**Acid ceramidase (ASAH1), Homo sapiens (entries 1 to 285 of 1142)**

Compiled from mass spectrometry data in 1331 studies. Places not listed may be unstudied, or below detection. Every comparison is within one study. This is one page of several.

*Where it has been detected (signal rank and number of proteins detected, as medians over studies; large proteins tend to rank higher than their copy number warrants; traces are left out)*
  retinal pigment epithelium  rank 24 of 7100 (1 study)
  iPSC-derived microglia  rank 42 of 4800 (4 studies, 17 to 96)
  differentiated neurons  rank 45 of 3200 (1 study)
  macrophages  rank 50 of 3600 (2 studies, 29 to 71)
  iPSC-derived retinal pigment epithelium  rank 94 of 7600 (1 study)
  skin-derived mast cells  rank 110 of 4100 (1 study)
  lung alveoli  rank 91 of 1700 (1 study)
  stem cell-derived islets  rank 160 of 4700 (1 study)
  lung adenocarcinoma cells  rank 170 of 5600 (3 studies, 77 to 2400)
  ReN-derived astrocytes  rank 120 of 2300 (1 study)
  MNT-1 cells  rank 190 of 5800 (2 studies, 140 to 240)
  mature monocyte-derived dendritic cells (Homo sapiens with human herpesvirus 1)  rank 160 of 3800 (1 study)
  monocyte-derived macrophages  rank 190 of 3900 (10 studies, middle half 100 to 380)
  circulating osteoprogenitor cells  rank 170 of 2900 (1 study)
  epithelium overlying fibroblastic foci  rank 160 of 2500 (1 study)
  right ventricle myocardium  rank 160 of 2600 (1 study)
  air-liquid interface bronchial epithelial cultures (Homo sapiens with Rhinovirus C)  rank 140 of 1900 (1 study)
  WM239A cells  rank 280 of 7200 (1 study)
  monocyte-derived mature dendritic cells (Homo sapiens with Human alphaherpesvirus 1)  rank 210 of 3900 (1 study)
  monocyte-derived mature dendritic cells  rank 210 of 3900 (1 study)
  mature monocyte-derived dendritic cells (Homo sapiens with human herpesvirus 2)  rank 210 of 3800 (1 study)
  intermediate monocytes  rank 220 of 4100 (1 study)
  small airway  rank 180 of 2600 (1 study)
  left ventricle myocardium  rank 180 of 2700 (3 studies, 160 to 260)
  iPSC-derived astrocytes  rank 300 of 6800 (4 studies, 120 to 560)
  brainstem  rank 240 of 4000 (1 study)
  vitreous humor  rank 96 of 600 (2 studies, 87 to 100)
  interventricular septum  rank 290 of 5400 (1 study)
  monocyte-derived mature dendritic cells (Homo sapiens with Human alphaherpesvirus 2)  rank 250 of 3900 (1 study)
  myocardium  rank 210 of 2800 (1 study)
  microglia  rank 340 of 7200 (1 study)
  lung tumor  rank 280 of 4700 (5 studies, 230 to 780)
  vertebral bone marrow  rank 110 of 760 (1 study)
  iPSC-derived macrophages  rank 280 of 4500 (4 studies, 28 to 690)
  left ventricle  rank 290 of 5000 (5 studies, 210 to 920)
  bile duct  rank 280 of 4600 (1 study)
  K029A cells  rank 340 of 6600 (1 study)
  hepatocyte-like cells  rank 240 of 3300 (1 study)
  cardiac organoids  rank 300 of 5200 (2 studies, 250 to 360)
  mature monocyte-derived dendritic cells  rank 260 of 3800 (1 study)
  semen  rank 110 of 720 (1 study)
  SK-MEL-28 cells  rank 360 of 7000 (2 studies, 310 to 400)
  honeycomb cyst airway  rank 260 of 3500 (1 study)
  heart left ventricle  rank 240 of 3100 (5 studies, 190 to 600)
  temporal artery  rank 290 of 4200 (1 study)
  mature scar  rank 170 of 1400 (1 study)
  intervertebral disc  rank 170 of 1400 (1 study)
  metastatic pancreatic ductal adenocarcinoma tumor  rank 390 of 7000 (1 study)
  kidney stone  rank 96 of 400 (1 study)
  OMM2.5 cells  rank 280 of 3400 (1 study)
  right atrial appendage  rank 300 of 3900 (1 study)
  occipital artery  rank 330 of 4200 (1 study)
  pelvis  rank 370 of 5400 (1 study)
  adipocytes  rank 310 of 3700 (2 studies, 110 to 520)
  intracranial artery  rank 110 of 420 (1 study)
  lung  rank 290 of 3200 (8 studies, middle half 230 to 420)
  vertebra  rank 400 of 5700 (1 study)
  epiretinal membrane  rank 180 of 1200 (1 study)
  stratum corneum  rank 320 of 3500 (1 study)
  neutrophils  rank 290 of 2900 (5 studies, 160 to 420)
  nasal epithelium ALI culture  rank 360 of 4300 (1 study)
  UPMD2 cells  rank 310 of 3200 (1 study)
  astrocytes (Homo sapiens with Severe acute respiratory syndrome coronavirus 2)  rank 420 of 5600 (1 study)
  seminal plasma  rank 68 of 140 (1 study)
  carotid artery  rank 260 of 2200 (1 study)
  craniopharyngioma  rank 340 of 3600 (1 study)
  skin epidermis  rank 88 of 240 (1 study)
  heart  rank 280 of 2400 (6 studies, 230 to 530)
  inner limiting membrane  rank 150 of 670 (1 study)
  nasal epithelium ALI culture (Homo sapiens with Severe acute respiratory syndrome coronavirus 2)  rank 380 of 4300 (1 study)
  adipose tissue mast cells  rank 320 of 3000 (1 study)
  urinary bladder  rank 330 of 3100 (2 studies, 310 to 350)
  thoracic aorta  rank 490 of 6800 (1 study)
  kidney tubular epithelial cells  rank 570 of 9200 (1 study)
  MEG-01 cells  rank 510 of 7300 (2 studies, 180 to 840)
  pancreatic β-like cell spheroids  rank 290 of 2400 (1 study)
  iPSC-derived dopaminergic neurons  rank 570 of 8800 (1 study)
  paraganglioma  rank 360 of 3500 (1 study)
  aqueous humor  rank 170 of 740 (6 studies, 160 to 320)
  adrenal gland  rank 490 of 6300 (3 studies, 480 to 690)
  prostate  rank 310 of 2500 (3 studies, 260 to 410)
  iPSC-derived cardiomyocytes  rank 420 of 4600 (8 studies, middle half 280 to 1000)
  substantia nigra  rank 430 of 4800 (3 studies, 170 to 600)
  alveoli  rank 240 of 1400 (1 study)
  Calu-3 cells  rank 550 of 7400 (2 studies, 430 to 660)
  melanoma  rank 550 of 7300 (3 studies, 70 to 860)
  right atrium  rank 460 of 5200 (2 studies, 420 to 500)
  thyroid  rank 280 of 1900 (3 studies, 280 to 770)
  kidney tubulointerstitium  rank 530 of 6800 (1 study)
  urine  rank 180 of 810 (14 studies, middle half 140 to 230)
  3D bone model  rank 370 of 3300 (1 study)
  astrocytes (Homo sapiens with Human immunodeficiency virus 1 with Severe acute respiratory syndrome coronavirus 2)  rank 490 of 5600 (1 study)
  ocular surface  rank 260 of 1600 (1 study)
  skin mast cells  rank 360 of 2900 (1 study)
  leukemic stem/progenitor cells  rank 590 of 7800 (1 study)
  subcutaneous adipose tissue  rank 370 of 3100 (4 studies, 280 to 530)
  pancreatic duct-like organoids  rank 490 of 5200 (2 studies, 210 to 760)
  colon goblet cells  rank 560 of 6800 (1 study)
  OE19 cells  rank 390 of 3200 (1 study)
  induced hepatocytes  rank 530 of 5900 (1 study)
  liver metastasis  rank 580 of 7000 (1 study)
  peripheral blood mononuclear cells  rank 530 of 5900 (5 studies, 430 to 860)
  iPSC-derived endothelial cells  rank 570 of 6700 (1 study)
  AML blasts  rank 530 of 5800 (2 studies, 370 to 690)
  left atrium  rank 520 of 5300 (1 study)
  dentate gyrus  rank 500 of 4900 (1 study)
  lymph node  rank 320 of 2000 (1 study)
  D283 Med cells  rank 710 of 9600 (1 study)
  sputum  rank 270 of 1400 (4 studies, 190 to 380)
  monocytes (Homo sapiens with Zika virus)  rank 390 of 2800 (1 study)
  cortical neurons  rank 340 of 2200 (1 study)
  bronchoalveolar lavage fluid  rank 320 of 1800 (5 studies, 100 to 700)
  pancreatic tumor  rank 530 of 5100 (4 studies, 250 to 650)
  pleura  rank 560 of 5500 (1 study)
  blood neutrophils  rank 450 of 3500 (10 studies, middle half 310 to 540)
  neuroepithelial stem cells  rank 430 of 3200 (1 study)
  feces  rank 190 of 610 (1 study)
  breast tumor  rank 470 of 3700 (8 studies, middle half 380 to 700)
  kidney  rank 430 of 3000 (9 studies, middle half 350 to 540)
  fibroblastic foci  rank 360 of 2000 (2 studies, 190 to 520)
  proximal tubular epithelial cells  rank 640 of 6400 (1 study)
  tear fluid  rank 420 of 2700 (6 studies, 300 to 910)
  92-1 cells  rank 440 of 2900 (1 study)
  synovial fibroblasts  rank 520 of 4100 (2 studies, 480 to 550)
  SK-MEL-2 cells  rank 660 of 6600 (1 study)
  prostate cancer organoids  rank 690 of 7100 (1 study)
  brown adipocytes  rank 450 of 3100 (1 study)
  valve interstitial cells  rank 720 of 7600 (1 study)
  alveolar type 2 epithelial cells  rank 420 of 2600 (1 study)
  temporal cortex  rank 570 of 4800 (2 studies, 510 to 640)
  coronary artery smooth muscle cells  rank 500 of 3600 (2 studies, 330 to 660)
  skull  rank 540 of 4200 (2 studies, 460 to 620)
  bone marrow mesenchymal stromal cells  rank 580 of 4800 (2 studies, 300 to 870)
  medulloblastoma  rank 740 of 7700 (2 studies)
  low-grade serous ovarian carcinoma cell lines  rank 620 of 5500 (1 study)
  rectal cancer  rank 540 of 4000 (1 study)
  medulloblastoma tumor  rank 770 of 8300 (1 study)
  colon mucosa  rank 520 of 3700 (4 studies, 330 to 620)
  sensorimotor cortex  rank 480 of 3200 (1 study)
  carotid atherosclerotic plaque  rank 470 of 3000 (2 studies, 430 to 510)
  skin organoid epidermis  rank 720 of 7100 (1 study)
  tubulointerstitium  rank 310 of 1300 (1 study)
  skin tumor  rank 510 of 3500 (2 studies, 350 to 670)
  thyroid gland  rank 540 of 4000 (3 studies, 340 to 680)
  neurons  rank 660 of 5800 (1 study)
  NCI-H929 cells  rank 810 of 8500 (1 study)
  intervertebral disc (Homo sapiens with Mycobacterium tuberculosis)  rank 330 of 1400 (1 study)
  C3A cells  rank 520 of 3400 (1 study)
  peripheral blood leukemia cells  rank 660 of 5600 (3 studies, 580 to 880)
  left atrial appendage  rank 420 of 2200 (1 study)
  UPMM2 cells  rank 490 of 3000 (1 study)
  kidney tubules  rank 640 of 5000 (1 study)
  SU.86.86 cells  rank 810 of 7900 (1 study)
  sweat  rank 280 of 920 (2 studies, 270 to 290)
  hepatic stellate cells  rank 750 of 6400 (1 study)
  cortical organoids  rank 660 of 4900 (4 studies, 360 to 1100)
  testis  rank 720 of 5700 (1 study)
  cultured adipocytes  rank 740 of 6000 (1 study)
  vertebra bone marrow  rank 700 of 5400 (1 study)
  jejunal mucosa  rank 760 of 6400 (1 study)
  nasal secretions  rank 360 of 1400 (1 study)
  NIH:OVCAR-3 cells  rank 670 of 4900 (1 study)
  middle temporal gyrus  rank 550 of 3200 (1 study)
  OVCAR-3 cells  rank 820 of 7300 (3 studies, 650 to 3100)
  lung airway cells  rank 370 of 1500 (1 study)
  olfactory mucosa  rank 560 of 3300 (1 study)
  kidney cortex  rank 670 of 4600 (2 studies, 540 to 790)
  bone marrow stromal cells  rank 520 of 2800 (2 studies, 360 to 680)
  mobilized peripheral blood CD34+ cells  rank 900 of 8300 (1 study)
  choroid plexus organoids  rank 790 of 6300 (1 study)
  HEL cells  rank 740 of 5500 (1 study)
  adrenal medulla  rank 500 of 2400 (1 study)
  H441 cells  rank 880 of 7600 (3 studies, 560 to 1000)
  peripheral blood AML blasts  rank 760 of 5500 (1 study)
  ME-1 cells  rank 780 of 5800 (1 study)
  cancer-associated fibroblasts  rank 850 of 6700 (2 studies, 510 to 1200)
  cardiac fibroblasts  rank 590 of 3200 (2 studies, 580 to 600)
  MEL202 R625G-DEG cells  rank 930 of 7900 (1 study)
  jejunal enteroids  rank 860 of 6700 (1 study)
  amnion  rank 480 of 2100 (1 study)
  kidney organoids  rank 650 of 3800 (2 studies, 280 to 1000)
  VCaP cells  rank 840 of 6300 (2 studies, 820 to 860)
  lentoid bodies  rank 990 of 8700 (1 study)
  colorectal adenoma  rank 770 of 5200 (2 studies, 570 to 960)
  HepAD38 cells  rank 710 of 4400 (1 study)
  double-positive cells  rank 820 of 5800 (1 study)
  mammary xenograft tumor (Homo sapiens with Mus musculus)  rank 980 of 8100 (1 study)
  uterine fluid  rank 540 of 2400 (1 study)
  arterial media  rank 280 of 670 (1 study)
  Calu-3 cells (Homo sapiens with Severe acute respiratory syndrome coronavirus 2)  rank 940 of 7400 (4 studies, 490 to 1100)
  KMS-34 cells  rank 750 of 4700 (1 study)
  tumor-associated macrophages  rank 750 of 4700 (2 studies, 560 to 950)
  stem cell-derived cardiomyocyte aggregates  rank 700 of 4000 (1 study)
  jejunal enterocytes  rank 880 of 6200 (1 study)
  amygdala  rank 460 of 1700 (1 study)
  induced neurons  rank 860 of 5900 (5 studies, 230 to 1100)
  OMM2.3 cells  rank 650 of 3300 (1 study)
  liver  rank 770 of 4700 (20 studies, middle half 690 to 930)
  SK-MEL-239 cells  rank 780 of 4700 (1 study)
  ovarian carcinoma  rank 760 of 4400 (1 study)
  CD8+ T cells  rank 560 of 2400 (2 studies, 380 to 740)
  AGS cells  rank 840 of 5300 (3 studies, 530 to 1200)
  iPSC-derived midbrain dopaminergic neurons  rank 960 of 6800 (2 studies, 680 to 1200)
  frontal cortex  rank 690 of 3500 (6 studies, 400 to 880)
  UPMM3 cells  rank 660 of 3200 (1 study)
  acute myeloid leukemia cells  rank 760 of 4300 (1 study)
  mural thrombus  rank 490 of 1700 (1 study)
  gastric tumor stroma  rank 460 of 1500 (1 study)
  U937 cells  rank 870 of 5400 (6 studies, 580 to 3000)
  liver endothelial cells  rank 1100 of 8400 (1 study)
  JHOC-5 cells  rank 990 of 6900 (2 studies, 640 to 1300)
  primary hepatocytes  rank 880 of 5400 (2 studies, 760 to 990)
  colon  rank 790 of 4300 (8 studies, middle half 670 to 1000)
  vagina (microbial community with Homo sapiens)  rank 270 of 520 (1 study)
  medulla oblongata  rank 650 of 2900 (1 study)
  white blood cells  rank 550 of 2100 (2 studies, 390 to 720)
  EBC-1 cells  rank 860 of 5000 (2 studies, 440 to 1300)
  TEX cells  rank 1000 of 6800 (1 study)
  mitral valve  rank 670 of 3000 (1 study)
  astrocytes  rank 860 of 4800 (2 studies, 380 to 1300)
  blood outgrowth endothelial cells  rank 1100 of 8300 (1 study)
  3D intestinal model  rank 410 of 1100 (1 study)
  prostate tumor xenograft  rank 480 of 1500 (1 study)
  synovial membrane  rank 1000 of 7000 (1 study)
  LNCaP cells  rank 890 of 5000 (8 studies, middle half 650 to 1000)
  cardiac microtissue  rank 720 of 3300 (1 study)
  pericytes (Homo sapiens with Severe acute respiratory syndrome coronavirus 2)  rank 1000 of 6500 (1 study)
  gingival crevicular fluid (Homo sapiens with microbial community)  rank 620 of 2500 (1 study)
  pancreatic islets  rank 870 of 4700 (3 studies, 530 to 880)
  BT-474 cells  rank 970 of 5800 (4 studies, 480 to 990)
  pelvis bone marrow  rank 940 of 5500 (1 study)
  exocrine pancreas  rank 980 of 5800 (2 studies, 770 to 1200)
  exocrine pancreas parenchyma  rank 640 of 2500 (1 study)
  MRC-5 cells  rank 1000 of 5900 (1 study)
  SK-BR-3 cells  rank 970 of 5600 (3 studies, 890 to 2000)
  colorectal tumor  rank 830 of 4000 (5 studies, 580 to 900)
  CaOV3 cells  rank 930 of 5000 (1 study)
  pericytes  rank 1100 of 6500 (1 study)
  pancreatic cancer cell lines  rank 780 of 3500 (1 study)
  metastatic tumor  rank 600 of 2100 (1 study)
  infrarenal aorta  rank 640 of 2300 (1 study)
  skull bone marrow  rank 880 of 4300 (1 study)
  ileum  rank 790 of 3500 (1 study)
  iPSC-derived astrocytes (Homo sapiens with JC polyomavirus)  rank 1200 of 7600 (1 study)
  retina  rank 860 of 4100 (2 studies, 790 to 930)
  monocytes  rank 720 of 2900 (4 studies, 360 to 1100)
  dermal fibroblasts  rank 990 of 5300 (10 studies, middle half 600 to 1300)
  ovarian tumor  rank 1200 of 7300 (3 studies, 560 to 1600)
  CA1 region of hippocampus  rank 980 of 5300 (1 study)
  lung microvascular endothelial cells  rank 920 of 4600 (1 study)
  glioblastoma  rank 800 of 3400 (8 studies, middle half 500 to 1400)
  pheochromocytoma cells  rank 820 of 3600 (1 study)
  glomerulus  rank 550 of 1600 (6 studies, 360 to 1100)
  THP-1 macrophages  rank 940 of 4800 (9 studies, middle half 540 to 1400)
  BE(2)-C cells  rank 1200 of 7400 (1 study)
  high-grade glioma  rank 810 of 3500 (2 studies, 660 to 960)
  NB1 cells  rank 1300 of 8300 (2 studies, 960 to 1500)
  bone marrow  rank 860 of 3800 (2 studies, 400 to 1300)
  esophagus  rank 810 of 3400 (5 studies, 500 to 1500)
  low-density neutrophils  rank 800 of 3200 (1 study)
  epidermis of skin equivalent  rank 850 of 3700 (1 study)
  BJ fibroblasts  rank 700 of 2500 (1 study)
  olfactory bulb  rank 780 of 3000 (2 studies, 700 to 850)
  femoral artery  rank 850 of 3600 (1 study)
  cerebral cortex  rank 1100 of 5500 (5 studies, 450 to 1800)
  white matter  rank 640 of 2000 (6 studies, 360 to 1600)
  iris  rank 750 of 2800 (1 study)
  sonicate fluid  rank 620 of 1900 (2 studies, 590 to 660)
  glioma stem cells  rank 1200 of 7000 (3 studies, 970 to 1300)
  iPSC-derived neural cells  rank 1300 of 8300 (1 study)
  pericytes (Homo sapiens with Human immunodeficiency virus 1 with Severe acute respiratory syndrome coronavirus 2)  rank 1200 of 6500 (1 study)
  telencephalic organoids  rank 1100 of 5900 (1 study)
  bile  rank 660 of 2000 (2 studies, 440 to 880)
  midbrain organoids  rank 980 of 4400 (2 studies, 720 to 1200)
  KM12SM cells  rank 1200 of 6700 (1 study)
  Burkitt lymphoma tumor  rank 1000 of 4900 (1 study)
  SK-OV-3 cells  rank 990 of 4400 (4 studies, 940 to 1700)
  gastric tumor tissue  rank 580 of 1500 (1 study)
  ABC-1 cells  rank 860 of 3300 (1 study)
  mesenchymal stem cells  rank 870 of 3300 (3 studies, 470 to 3800)
  cerebrospinal fluid  rank 480 of 1000 (16 studies, middle half 390 to 500)
  iPSC-derived neurons  rank 1200 of 6800 (6 studies, 1000 to 4300)
  visceral adipose tissue  rank 720 of 2300 (3 studies, 440 to 730)
  lymph node perfusate  rank 580 of 1500 (1 study)
  tonsil  rank 1100 of 5000 (1 study)